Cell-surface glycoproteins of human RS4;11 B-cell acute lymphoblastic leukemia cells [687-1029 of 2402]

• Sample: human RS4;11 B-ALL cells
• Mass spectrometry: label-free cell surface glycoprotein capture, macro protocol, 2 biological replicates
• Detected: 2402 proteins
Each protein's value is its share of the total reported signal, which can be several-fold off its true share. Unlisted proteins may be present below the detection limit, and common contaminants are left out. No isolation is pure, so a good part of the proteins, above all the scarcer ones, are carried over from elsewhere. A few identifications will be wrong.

gene_name,protein_name,abundance (ppm),seen_in,annotated_in
TMEM237,Transmembrane protein 237,140,2/2,membrane and cell projection
SRP9,Signal recognition particle 9 kDa protein,140,2/2,cytoplasm
PDCD6IP,Programmed cell death 6-interacting protein,140,2/2,cytoplasm and cytosol
ZNF326,DBIRD complex subunit ZNF326,140,2/2,nucleus
DNAJB11,DnaJ homolog subfamily B member 11,140,2/2,endoplasmic reticulum
NSUN2,RNA cytosine C(5)-methyltransferase NSUN2,140,2/2,nucleus and nucleolus
SCRIB,Protein scribble homolog,140,2/2,cell membrane and cell junction
NAP1L1,Nucleosome assembly protein 1-like 1,140,2/2,nucleus and melanosome
DLD,"Dihydrolipoyl dehydrogenase, mitochondrial",140,2/2,mitochondrion and nucleus
NDUFV1,"NADH dehydrogenase [ubiquinone] flavoprotein 1, mitochondrial",140,2/2,mitochondrion
USP7,Ubiquitin carboxyl-terminal hydrolase 7,140,2/2,nucleus and cytoplasm
PSMC5,26S proteasome regulatory subunit 8,140,2/2,cytoplasm and nucleus
HMGB1/HMGB1P1,High mobility group protein B1,140,2/2,nucleus and chromosome
DDX18,ATP-dependent RNA helicase DDX18,140,2/2,nucleus and nucleolus
MAT2A,S-adenosylmethionine synthase isoform type-2,140,2/2,
EMILIN1,EMILIN-1,140,2/2,secreted and extracellular space
UGT3A2,UDP-glucuronosyltransferase 3A2,130,2/2,membrane
DOCK2,Dedicator of cytokinesis protein 2,130,2/2,endomembrane system and cytoplasm
OGDH,2-oxoglutarate dehydrogenase complex component E1,130,2/2,mitochondrion and nucleus
HSP90AB2P,Putative heat shock protein HSP 90-beta 2,130,2/2,cytoplasm
THRAP3,Thyroid hormone receptor-associated protein 3,130,2/2,nucleus and nucleoplasm
NUP98,Nuclear pore complex protein Nup98-Nup96,130,2/2,nucleus and nuclear pore complex
FGFR1,Fibroblast growth factor receptor 1,130,2/2,cell membrane and nucleus
S1PR4,Sphingosine 1-phosphate receptor 4,130,2/2,cell membrane
DDX1,ATP-dependent RNA helicase DDX1,130,2/2,nucleus and cytoplasm
XPO7,Exportin-7,130,2/2,cytoplasm and nucleus
RPL35A,Large ribosomal subunit protein eL33,130,2/2,cytoplasm
JAM3,Junctional adhesion molecule C,130,2/2,cell membrane and cell junction
TEX10,Testis-expressed protein 10,130,2/2,nucleus and nucleoplasm
RPS5,Small ribosomal subunit protein uS7,130,2/2,cytoplasm and nucleus
MSN,Moesin,130,2/2,cell membrane and cytoplasm
AIMP2,Aminoacyl tRNA synthase complex-interacting multifunctional protein 2,130,2/2,cytoplasm and cytosol
EPB41L2,Band 4.1-like protein 2,130,2/2,cytoplasm and cytoskeleton
MYLK,"Myosin light chain kinase, smooth muscle",130,2/2,cytoplasm and cell projection
DECR1,"2,4-dienoyl-CoA reductase [(3E)-enoyl-CoA-producing], mitochondrial",130,2/2,mitochondrion
DNAJC13,DnaJ homolog subfamily C member 13,130,2/2,early endosome and early endosome membrane
ANXA2/ANXA2P2,Annexin A2,130,2/2,secreted and extracellular space
PUF60,Poly(U)-binding-splicing factor PUF60,130,2/2,nucleus
TPM3,Tropomyosin alpha-3 chain,130,2/2,cytoplasm and cytoskeleton
EIF3B,Eukaryotic translation initiation factor 3 subunit B,130,2/2,cytoplasm and stress granule
FBLL1,RNA 2'-O-methyltransferase FBLL1,130,1/2,nucleus and nucleolus
VPREB1,Immunoglobulin iota chain,130,2/2,endoplasmic reticulum
U2AF1,Splicing factor U2AF 35 kDa subunit,130,2/2,nucleus
CLEC14A,C-type lectin domain family 14 member A,130,2/2,membrane
IPO5,Importin-5,130,2/2,cytoplasm and nucleus
DSG2,Desmoglein-2,130,2/2,cell membrane and cell junction
PRKCSH,Glucosidase 2 subunit beta,130,2/2,endoplasmic reticulum
TNPO3,Transportin-3,130,2/2,nucleus and cytoplasm
PGK1,Phosphoglycerate kinase 1,120,2/2,cytoplasm and cytosol
SRP14,Signal recognition particle 14 kDa protein,120,2/2,cytoplasm
RPL36,Large ribosomal subunit protein eL36,120,2/2,cytoplasm and cytosol
SLC39A8,Metal cation symporter ZIP8,120,2/2,cell membrane and lysosome
CPT1A,"Carnitine O-palmitoyltransferase 1, liver isoform",120,2/2,mitochondrion
MTA2,Metastasis-associated protein MTA2,120,2/2,nucleus
JAG2,Protein jagged-2,120,2/2,membrane
GNAS,Guanine nucleotide-binding protein G(s) subunit alpha isoforms short,120,2/2,cell membrane
MRPS34,Small ribosomal subunit protein mS34,120,2/2,mitochondrion
CADM2,Cell adhesion molecule 2,120,2/2,cell membrane and synapse
HSD17B4,Peroxisomal multifunctional enzyme type 2,120,2/2,peroxisome
TMC6,Transmembrane channel-like protein 6,120,2/2,endoplasmic reticulum and Golgi
TNPO1,Transportin-1,120,2/2,cytoplasm and nucleus
SLC23A2,Solute carrier family 23 member 2,120,2/2,cell membrane
PSMD2,26S proteasome non-ATPase regulatory subunit 2,120,2/2,
DAP3,Small ribosomal subunit protein mS29,120,2/2,mitochondrion
DNAJA2,DnaJ homolog subfamily A member 2,120,2/2,membrane
RPS10/RPS10P5,Small ribosomal subunit protein eS10,120,2/2,cytoplasm and nucleus
UFL1,E3 UFM1-protein ligase 1,120,2/2,endoplasmic reticulum and cytoplasm
P2RX7,P2X purinoceptor 7,120,2/2,cell membrane
HDAC2,Histone deacetylase 2,120,2/2,nucleus and cytoplasm
BUB3,Mitotic checkpoint protein BUB3,120,2/2,nucleus and chromosome
EIF5A/EIF5A2/EIF5AL1,Eukaryotic translation initiation factor 5A-1,120,2/2,cytoplasm and nucleus
PSMC2,26S proteasome regulatory subunit 7,120,2/2,cytoplasm
RPSA,Small ribosomal subunit protein uS2,120,2/2,cell membrane and cytoplasm
PRP4K,Serine/threonine-protein kinase PRP4 homolog,120,2/2,nucleus and chromosome
RUVBL2,RuvB-like 2,120,2/2,nucleus and nucleoplasm
RPS27L,Ribosomal protein eS27-like,120,2/2,
UBASH3B,Ubiquitin-associated and SH3 domain-containing protein B,120,2/2,cytoplasm and nucleus
MRPL15,Large ribosomal subunit protein uL15m,120,2/2,mitochondrion
APMAP,Adipocyte plasma membrane-associated protein,120,2/2,membrane
RAB1B,Ras-related protein Rab-1B,120,2/2,cytoplasm and membrane
PPP1CB,Serine/threonine-protein phosphatase PP1-beta catalytic subunit,120,2/2,cytoplasm and nucleus
ALDOA,Fructose-bisphosphate aldolase A,120,2/2,cytoplasm and myofibril
PYGB,"Glycogen phosphorylase, brain form",110,2/2,
PCID2,PCI domain-containing protein 2,110,2/2,cytoplasm and nucleus
XPOT,Exportin-T,110,2/2,nucleus and cytoplasm
PDHA1,"Pyruvate dehydrogenase E1 component subunit alpha, somatic form, mitochondrial",110,2/2,mitochondrion
CTBP2,C-terminal-binding protein 2,110,2/2,nucleus and synapse
COX5B,"Cytochrome c oxidase subunit 5B, mitochondrial",110,2/2,mitochondrion
SEPTIN9,Septin-9,110,2/2,cytoplasm and cytoskeleton
SMARCC1,SWI/SNF complex subunit SMARCC1,110,2/2,nucleus and cytoplasm
DPM1,Dolichol-phosphate mannosyltransferase subunit 1,110,2/2,endoplasmic reticulum
DDX6,Probable ATP-dependent RNA helicase DDX6,110,2/2,cytoplasm and p-body
CD82,CD82 antigen,110,2/2,cell membrane and cytoplasmic vesicle
H2AZ2/H2AZ1,Histone H2A.V,110,2/2,nucleus and chromosome
BST1,ADP-ribosyl cyclase/cyclic ADP-ribose hydrolase 2,110,2/2,cell membrane
HSPA1B/HSPA1A,Heat shock 70 kDa protein 1B,110,2/2,cytoplasm and cytoskeleton
ARF4,ADP-ribosylation factor 4,110,2/2,Golgi and membrane
EIF3E,Eukaryotic translation initiation factor 3 subunit E,110,2/2,cytoplasm and nucleus
HNRNPDL,Heterogeneous nuclear ribonucleoprotein D-like,110,2/2,nucleus and cytoplasm
THOC2,THO complex subunit 2,110,2/2,nucleus and cytoplasm
GNA13,Guanine nucleotide-binding protein subunit alpha-13,110,2/2,cell membrane and melanosome
SAFB,Scaffold attachment factor B1,110,2/2,nucleus
ACAT1,"Acetyl-CoA acetyltransferase, mitochondrial",110,2/2,mitochondrion
MRPL37,Large ribosomal subunit protein mL37,110,2/2,mitochondrion
GAR1,H/ACA ribonucleoprotein complex subunit 1,110,2/2,nucleus and nucleolus
MAP2K2,Dual specificity mitogen-activated protein kinase kinase 2,110,2/2,cytoplasm and membrane
CBX3,Chromobox protein homolog 3,110,2/2,nucleus
RRP1B,Ribosomal RNA processing protein 1 homolog B,110,2/2,nucleus and nucleolus
RUVBL1,RuvB-like 1,110,2/2,nucleus and nucleoplasm
QARS1,Glutamine--tRNA ligase,110,2/2,cytoplasm and cytosol
ASS1,Argininosuccinate synthase,110,2/2,cytoplasm and cytosol
HEXB,Beta-hexosaminidase subunit beta,110,2/2,lysosome and cytoplasmic vesicle
SLC52A2,"Solute carrier family 52, riboflavin transporter, member 2",110,2/2,cell membrane
PDIA4,Protein disulfide-isomerase A4,110,2/2,endoplasmic reticulum and melanosome
FAM120A,Constitutive coactivator of PPAR-gamma-like protein 1,110,2/2,cytoplasm and cell membrane
SYNE2,Nesprin-2,110,1/2,nucleus and sarcoplasmic reticulum membrane
IL1RAP,Interleukin-1 receptor accessory protein,110,2/2,cell membrane and secreted
TFAM,"Transcription factor A, mitochondrial",110,2/2,mitochondrion
SLC25A4,ADP/ATP translocase 1,110,2/2,mitochondrion and membrane
RB1,Retinoblastoma-associated protein,110,2/2,nucleus and cytoplasm
KIRREL1,Kin of IRRE-like protein 1,110,2/2,cell membrane
BLK,Tyrosine-protein kinase Blk,110,2/2,cell membrane
EIF4A3,Eukaryotic initiation factor 4A-III,110,2/2,nucleus and cytoplasm
SSR4,Translocon-associated protein subunit delta,110,2/2,endoplasmic reticulum
ICOSLG,ICOS ligand,110,2/2,cell membrane
IPO7,Importin-7,110,2/2,cytoplasm and nucleus
BTN3A3,Butyrophilin subfamily 3 member A3,110,2/2,cell membrane
DNM2,Dynamin-2,110,2/2,cytoplasm and cytoskeleton
FERMT3,Fermitin family homolog 3,110,2/2,cell projection and podosome
MRPL44,Large ribosomal subunit protein mL44,110,2/2,mitochondrion
EIF3C/EIF3CL,Eukaryotic translation initiation factor 3 subunit C,110,2/2,cytoplasm
EIF4G2,Eukaryotic translation initiation factor 4 gamma 2,110,2/2,
MAP4K4,Mitogen-activated protein kinase kinase kinase kinase 4,110,2/2,cytoplasm
NUP214,Nuclear pore complex protein Nup214,100,2/2,nucleus and nuclear pore complex
ABCC5,ATP-binding cassette sub-family C member 5,100,2/2,basolateral cell membrane and Golgi
SMPD4,Sphingomyelin phosphodiesterase 4,100,2/2,endoplasmic reticulum and Golgi
THY1,Thy-1 membrane glycoprotein,100,2/2,cell membrane
SRSF11,Serine/arginine-rich splicing factor 11,100,2/2,nucleus
FARSB,Phenylalanine--tRNA ligase beta subunit,100,2/2,cytoplasm
TLN1,Talin-1,100,2/2,cell projection and ruffle membrane
POGZ,Pogo transposable element with ZNF domain,100,2/2,nucleus and chromosome
GLS,"Glutaminase kidney isoform, mitochondrial",100,2/2,mitochondrion and cytoplasm
SLC25A12,"Electrogenic aspartate/glutamate antiporter SLC25A12, mitochondrial",100,2/2,mitochondrion
ESYT2,Extended synaptotagmin-2,100,2/2,cell membrane and endoplasmic reticulum
VAV1,Proto-oncogene vav,100,2/2,
EEF1D,Elongation factor 1-delta,100,2/2,nucleus
COLGALT1,Procollagen galactosyltransferase 1,100,2/2,endoplasmic reticulum
TMC8,Transmembrane channel-like protein 8,100,2/2,endoplasmic reticulum and Golgi
AHCY,Adenosylhomocysteinase,100,2/2,cytoplasm and melanosome
XPO5,Exportin-5,100,2/2,nucleus and cytoplasm
COPB2,Coatomer subunit beta',100,2/2,cytoplasm and cytosol
ADAM15,Disintegrin and metalloproteinase domain-containing protein 15,100,2/2,endomembrane system and cell junction
CD63,CD63 antigen,100,2/2,cell membrane and lysosome
TMED2,Transmembrane emp24 domain-containing protein 2,100,2/2,cytoplasmic vesicle membrane and cytoplasmic vesicle
CHAMP1,Chromosome alignment-maintaining phosphoprotein 1,100,2/2,nucleus and chromosome
NME2/NME2P1,Nucleoside diphosphate kinase B,100,2/2,cytoplasm and cell projection
PTK2B,Protein-tyrosine kinase 2-beta,100,2/2,cytoplasm and perinuclear region
RPL31,Large ribosomal subunit protein eL31,100,2/2,cytoplasm
RAB34,Ras-related protein Rab-34,99,2/2,cytoplasm and Golgi
GOT2,"Aspartate aminotransferase, mitochondrial",99,2/2,mitochondrion and cell membrane
RAB6A,Ras-related protein Rab-6A,99,2/2,Golgi and cytoplasmic vesicle
MRPL4,Large ribosomal subunit protein uL4m,99,2/2,mitochondrion
TXNDC5,Thioredoxin domain-containing protein 5,98,2/2,endoplasmic reticulum
PBRM1,Protein polybromo-1,98,2/2,nucleus
MTHFD1L,"Monofunctional C1-tetrahydrofolate synthase, mitochondrial",98,2/2,mitochondrion
SDHA,"Succinate dehydrogenase [ubiquinone] flavoprotein subunit, mitochondrial",98,2/2,mitochondrion
FAF2,FAS-associated factor 2,98,2/2,cytoplasm and lipid droplet
ME2,"NAD-dependent malic enzyme, mitochondrial",97,2/2,mitochondrion
ATP5MF,"ATP synthase F(0) complex subunit f, mitochondrial",97,2/2,mitochondrion
SSRP1,FACT complex subunit SSRP1,97,2/2,nucleus and nucleolus
EIF5B,Eukaryotic translation initiation factor 5B,97,2/2,cytoplasm
CNP,"2',3'-cyclic-nucleotide 3'-phosphodiesterase",97,2/2,membrane and melanosome
PNN,Pinin,97,2/2,nucleus and cell junction
CORO1A,Coronin-1A,96,2/2,cytoplasm and cytoskeleton
IKZF1,DNA-binding protein Ikaros,96,2/2,nucleus and cytoplasm
RAB10,Ras-related protein Rab-10,96,2/2,cytoplasmic vesicle membrane and Golgi
CACYBP,Calcyclin-binding protein,96,2/2,nucleus and cytoplasm
PMPCB,Mitochondrial-processing peptidase subunit beta,96,2/2,mitochondrion
SHROOM3,Protein Shroom3,95,1/2,cell junction and adherens junction
DNMT1,DNA (cytosine-5)-methyltransferase 1,95,2/2,nucleus
NCKAP1L,Nck-associated protein 1-like,95,2/2,cell membrane and cytoplasm
PSMC1,26S proteasome regulatory subunit 4,94,2/2,cytoplasm and nucleus
MYL12A/MYL12B/MYL9,Myosin regulatory light chain 12A,94,2/2,
YWHAG,14-3-3 protein gamma,94,2/2,cytoplasm and cytosol
NDUFA12,NADH dehydrogenase [ubiquinone] 1 alpha subcomplex subunit 12,94,2/2,mitochondrion
CCT7,T-complex protein 1 subunit eta,94,2/2,cytoplasm
FLNA,Filamin-A,94,2/2,cytoplasm and cell cortex
GARS1,Glycine--tRNA ligase,93,2/2,cytoplasm and cell projection
DBN1,Drebrin,93,2/2,cytoplasm and cell projection
DNTT,DNA nucleotidylexotransferase,93,2/2,nucleus
LPCAT1,Lysophosphatidylcholine acyltransferase 1,93,2/2,endoplasmic reticulum and Golgi
HNRNPH2,Heterogeneous nuclear ribonucleoprotein H2,93,2/2,nucleus and nucleoplasm
MRPS5,Small ribosomal subunit protein uS5m,93,2/2,mitochondrion
YWHAE,14-3-3 protein epsilon,93,2/2,nucleus and cytoplasm
PSMC6,26S proteasome regulatory subunit 10B,92,2/2,cytoplasm and nucleus
CD84,SLAM family member 5,92,2/2,cell membrane
SEC16A,Protein transport protein Sec16A,91,2/2,endoplasmic reticulum and Golgi
NDUFA5,NADH dehydrogenase [ubiquinone] 1 alpha subcomplex subunit 5,91,2/2,mitochondrion
VCP,Transitional endoplasmic reticulum ATPase,91,2/2,cytoplasm and cytosol
SF3B2,Splicing factor 3B subunit 2,91,2/2,nucleus
ITGA2,Integrin alpha-2,91,2/2,membrane
CNOT1,CCR4-NOT transcription complex subunit 1,91,2/2,cytoplasm and p-body
RHOA/RHOC,Transforming protein RhoA,91,2/2,cell membrane and cytoplasm
GPX7,Glutathione peroxidase 7,91,2/2,secreted
MERTK,Tyrosine-protein kinase Mer,90,2/2,cell membrane
MRC2,C-type mannose receptor 2,89,2/2,membrane
GSTP1,Glutathione S-transferase P,89,2/2,cytoplasm and mitochondrion
PTDSS1,Phosphatidylserine synthase 1,89,2/2,endoplasmic reticulum
FZD1,Frizzled-1,89,2/2,cell membrane
RAB2A,Ras-related protein Rab-2A,89,2/2,endoplasmic reticulum and melanosome
ETFA,"Electron transfer flavoprotein subunit alpha, mitochondrial",89,2/2,mitochondrion
ATL3,Atlastin-3,88,2/2,endoplasmic reticulum
TOMM22,Mitochondrial import receptor subunit TOM22 homolog,88,2/2,mitochondrion
PACC1,Proton-activated chloride channel,88,2/2,cell membrane
PRDX4,Peroxiredoxin-4,88,2/2,cytoplasm and endoplasmic reticulum
DPYSL2,Dihydropyrimidinase-related protein 2,88,2/2,cytoplasm and cytosol
MRPS7,Small ribosomal subunit protein uS7m,87,2/2,mitochondrion
GALK1,Galactokinase,87,2/2,
RAB11B/RAB11A,Ras-related protein Rab-11B,87,2/2,recycling endosome membrane and cytoplasmic vesicle
MCM2,DNA replication licensing factor MCM2,86,2/2,nucleus and chromosome
UQCRFS1/UQCRFS1P1,"Cytochrome b-c1 complex subunit Rieske, mitochondrial",86,2/2,mitochondrion
RPS25,Small ribosomal subunit protein eS25,85,2/2,cytoplasm
AHSA1,Activator of 90 kDa heat shock protein ATPase homolog 1,85,2/2,cytoplasm and cytosol
TSPAN13,Tetraspanin-13,85,2/2,membrane
MEX3D,RNA-binding protein MEX3D,85,2/2,cytoplasm and nucleus
ARL1,ADP-ribosylation factor-like protein 1,84,2/2,Golgi and membrane
FLII,Protein flightless-1 homolog,84,2/2,nucleus and cytoplasm
TCOF1,Treacle protein,84,2/2,nucleus and nucleolus
STK39,STE20/SPS1-related proline-alanine-rich protein kinase,84,2/2,cytoplasm and nucleus
FUS,RNA-binding protein FUS,84,2/2,nucleus
PPIB,Peptidyl-prolyl cis-trans isomerase B,83,2/2,virion and endoplasmic reticulum
PA2G4,Proliferation-associated protein 2G4,83,2/2,cytoplasm and nucleus
CKAP5,Cytoskeleton-associated protein 5,83,2/2,cytoplasm and cytoskeleton
ATXN10,Ataxin-10,83,2/2,cytoplasm and perinuclear region
EPHB3,Ephrin type-B receptor 3,83,2/2,cell membrane and cell projection
SRSF3,Serine/arginine-rich splicing factor 3,83,2/2,nucleus and cytoplasm
GOLIM4,Golgi integral membrane protein 4,82,2/2,Golgi and endosome membrane
STRBP,Spermatid perinuclear RNA-binding protein,82,2/2,cytoplasm
CLIC1,Chloride intracellular channel protein 1,81,2/2,nucleus and cytoplasm
POLR2B,DNA-directed RNA polymerase II subunit RPB2,81,2/2,nucleus
DDX20,Probable ATP-dependent RNA helicase DDX20,81,2/2,cytoplasm and nucleus
XRN2,5'-3' exoribonuclease 2,81,2/2,nucleus and nucleolus
LGALS3BP,Galectin-3-binding protein,81,2/2,secreted and extracellular space
HSPH1,Heat shock protein 105 kDa,80,2/2,cytoplasm
CDC5L,Cell division cycle 5-like protein,80,2/2,nucleus and cytoplasm
EPB41,Protein 4.1,80,2/2,cytoplasm and cytoskeleton
RCN1,Reticulocalbin-1,80,2/2,endoplasmic reticulum
KPNA2,Importin subunit alpha-1,80,2/2,cytoplasm and nucleus
MCM3,DNA replication licensing factor MCM3,80,2/2,nucleus and chromosome
RFC1,Replication factor C subunit 1,79,2/2,nucleus
LRIG1,Leucine-rich repeats and immunoglobulin-like domains protein 1,79,2/2,cell membrane
ANTXR1,Anthrax toxin receptor 1,79,2/2,cell membrane and cell projection
SLC25A22,Mitochondrial glutamate carrier 1,79,2/2,mitochondrion
SLC6A9,Sodium- and chloride-dependent glycine transporter 1,78,2/2,cell membrane
ARFGEF1,Brefeldin A-inhibited guanine nucleotide-exchange protein 1,78,2/2,cytoplasm and perinuclear region
TPP2,Tripeptidyl-peptidase 2,78,2/2,cytoplasm and nucleus
STIP1,Stress-induced-phosphoprotein 1,78,2/2,cytoplasm and nucleus
TMEM165,Putative divalent cation/proton antiporter TMEM165,78,2/2,Golgi
MRPL38,Large ribosomal subunit protein mL38,78,2/2,mitochondrion
RCN2,Reticulocalbin-2,78,2/2,endoplasmic reticulum
SEMA4B,Semaphorin-4B,78,2/2,membrane
ACSL3,Fatty acid CoA ligase Acsl3,78,2/2,mitochondrion and peroxisome
NDUFA4,Cytochrome c oxidase subunit NDUFA4,77,2/2,mitochondrion
VWA8,von Willebrand factor A domain-containing protein 8,77,2/2,mitochondrion and peroxisome
AASS,"Alpha-aminoadipic semialdehyde synthase, mitochondrial",77,2/2,mitochondrion
MRPS9,Small ribosomal subunit protein uS9m,77,2/2,mitochondrion
ERP44,Endoplasmic reticulum resident protein 44,77,2/2,endoplasmic reticulum
ZNF22,Zinc finger protein 22,77,2/2,nucleus
PSMC3,26S proteasome regulatory subunit 6A,76,2/2,cytoplasm and nucleus
SF3B6,Splicing factor 3B subunit 6,76,2/2,nucleus
CD40,Tumor necrosis factor receptor superfamily member 5,76,2/2,cell membrane and secreted
SNRPA,U1 small nuclear ribonucleoprotein A,76,2/2,nucleus
RPL36AL,Ribosomal protein eL42-like,76,2/2,cytoplasm
BST2,Bone marrow stromal antigen 2,76,2/2,Golgi and cell membrane
HM13,Signal peptide peptidase,75,2/2,endoplasmic reticulum and membrane
GNAI3,Guanine nucleotide-binding protein G(i) subunit alpha-3,75,2/2,cytoplasm and cell membrane
TMX1,Thioredoxin-related transmembrane protein 1,75,2/2,endoplasmic reticulum and mitochondrion
SLC2A3/SLC2A14,"Solute carrier family 2, facilitated glucose transporter member 3",75,2/2,cell membrane and perikaryon
VPS13C,Intermembrane lipid transfer protein VPS13C,75,2/2,mitochondrion and lipid droplet
GMPS,GMP synthase [glutamine-hydrolyzing],75,2/2,cytoplasm and cytosol
RFC4,Replication factor C subunit 4,75,2/2,nucleus
TMX4,Thioredoxin-related transmembrane protein 4,75,2/2,nucleus and endoplasmic reticulum
RAB5C,Ras-related protein Rab-5C,75,2/2,cell membrane and early endosome membrane
DDX10,Probable ATP-dependent RNA helicase DDX10,75,2/2,cytoplasm and nucleus
TTYH3,Protein tweety homolog 3,75,2/2,cell membrane
KCNJ2,Inward rectifier potassium channel 2,74,2/2,cell membrane and sarcolemma
NCAPH,Condensin complex subunit 2,74,2/2,nucleus and cytoplasm
GRWD1,Glutamate-rich WD repeat-containing protein 1,74,2/2,nucleus and nucleolus
UGGT1,UDP-glucose:glycoprotein glucosyltransferase 1,74,2/2,endoplasmic reticulum
PMPCA,Mitochondrial-processing peptidase subunit alpha,74,2/2,mitochondrion
CPNE3,Copine-3,74,2/2,nucleus and cytoplasm
GNL2,Nucleolar GTP-binding protein 2,74,2/2,nucleus and nucleolus
PTCD3,Small ribosomal subunit protein mS39,74,2/2,mitochondrion
PRPS1,Ribose-phosphate pyrophosphokinase 1,74,2/2,
SUCLA2,"Succinate--CoA ligase [ADP-forming] subunit beta, mitochondrial",74,2/2,mitochondrion
DDX46,Probable ATP-dependent RNA helicase DDX46,74,2/2,nucleus and cajal body
GPC2,Glypican-2,73,2/2,cell membrane and secreted
SYNE3,Nesprin-3,73,2/2,nucleus and rough endoplasmic reticulum
DCHS1,Protocadherin-16,73,2/2,cell membrane
TOMM40,Mitochondrial import receptor subunit TOM40 homolog,73,2/2,mitochondrion
NDUFS8,"NADH dehydrogenase [ubiquinone] iron-sulfur protein 8, mitochondrial",72,2/2,mitochondrion
MRPS35,Small ribosomal subunit protein mS35,72,2/2,mitochondrion
SRP68,Signal recognition particle subunit SRP68,72,2/2,cytoplasm and nucleus
NDUFB9,NADH dehydrogenase [ubiquinone] 1 beta subcomplex subunit 9,72,2/2,mitochondrion
SAMM50,Sorting and assembly machinery component 50 homolog,72,2/2,mitochondrion and cytoplasm
ATXN2L,Ataxin-2-like protein,72,2/2,membrane and cytoplasm
INTS7,Integrator complex subunit 7,72,2/2,nucleus and chromosome
ERH,Enhancer of rudimentary homolog,72,2/2,nucleus
PSAP,Prosaposin,72,2/2,lysosome and secreted
TMEM87A,Transmembrane protein 87A,72,2/2,cell membrane and Golgi
SRM,Spermidine synthase,72,2/2,
PSMC4,26S proteasome regulatory subunit 6B,72,2/2,cytoplasm and nucleus
ASAH1,Acid ceramidase,71,2/2,lysosome and secreted
HS2ST1,Heparan sulfate 2-O-sulfotransferase 1,71,2/2,Golgi
LUC7L3,Luc7-like protein 3,71,2/2,nucleus
ZNF574,Zinc finger protein 574,71,2/2,nucleus
SRSF6,Serine/arginine-rich splicing factor 6,71,2/2,nucleus
ACP1,Low molecular weight phosphotyrosine protein phosphatase,71,2/2,cytoplasm
NDUFS7,"NADH dehydrogenase [ubiquinone] iron-sulfur protein 7, mitochondrial",71,2/2,mitochondrion
TSPAN4,Tetraspanin-4,70,2/2,cell membrane
GOLM1,Golgi membrane protein 1,70,2/2,Golgi
NOTCH3,Neurogenic locus notch homolog protein 3,70,2/2,cell membrane and nucleus
FLOT2,Flotillin-2,70,2/2,cell membrane and membrane
POLRMT,"DNA-directed RNA polymerase, mitochondrial",70,2/2,mitochondrion
DIMT1,Dimethyladenosine transferase,70,2/2,nucleus and nucleoplasm
TIMM23/TIMM23B,Mitochondrial import inner membrane translocase subunit Tim23,70,2/2,mitochondrion
FTSJ3,pre-rRNA 2'-O-ribose RNA methyltransferase FTSJ3,70,2/2,nucleus and nucleolus
DCK,Deoxycytidine kinase,69,2/2,nucleus
ZMYM4,Zinc finger MYM-type protein 4,69,2/2,
ATP11B,Phospholipid-transporting ATPase IF,69,2/2,recycling endosome membrane and early endosome
LMNB2,Lamin-B2,69,2/2,nucleus
ATAD3B,ATPase family AAA domain-containing protein 3B,69,2/2,mitochondrion
PPP2R2A,Serine/threonine-protein phosphatase 2A 55 kDa regulatory subunit B alpha isoform,68,2/2,
CAT,Catalase,68,2/2,peroxisome
SRPRB,Signal recognition particle receptor subunit beta,67,2/2,endoplasmic reticulum
CAPZB,F-actin-capping protein subunit beta,67,2/2,cytoplasm and cytoskeleton
ADAM22,Disintegrin and metalloproteinase domain-containing protein 22,67,2/2,cell membrane and cell projection
EIF2S3/EIF2S3B,Eukaryotic translation initiation factor 2 subunit 3,67,2/2,cytoplasm and cytosol
KRT7,"Keratin, type II cytoskeletal 7",67,2/2,cytoplasm
SRP72,Signal recognition particle subunit SRP72,67,2/2,cytoplasm and endoplasmic reticulum
MRPL43,Large ribosomal subunit protein mL43,67,2/2,mitochondrion
ACTR2,Actin-related protein 2,67,2/2,cytoplasm and cytoskeleton
NASP,Nuclear autoantigenic sperm protein,67,2/2,cytoplasm and nucleus